TIA1 (TIA1 cytotoxic granule-associated RNA binding protein) in Bos taurus [Q0VBZ6]

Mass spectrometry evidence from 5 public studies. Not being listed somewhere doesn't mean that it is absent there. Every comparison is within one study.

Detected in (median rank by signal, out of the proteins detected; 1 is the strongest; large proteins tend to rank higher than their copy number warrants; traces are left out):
cumulus cells  #1100 of 2100 (1 study)
myoblasts  #1900 of 4800 (1 study)
submandibular gland  #1900 of 3100 (1 study)
MDBK cells  #2000 of 3100 (1 study)
MDBK cells (Bos taurus with Caprine alphaherpesvirus 1)  #2000 of 3100 (1 study)
granulosa cells  #2600 of 4100 (1 study)

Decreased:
primary bovine myoblast lines derived from skeletal muscle and expanded in culture; conventional differentiation medium vs undifferentiated myoblasts in myoblast medium: 1.9× (n=2)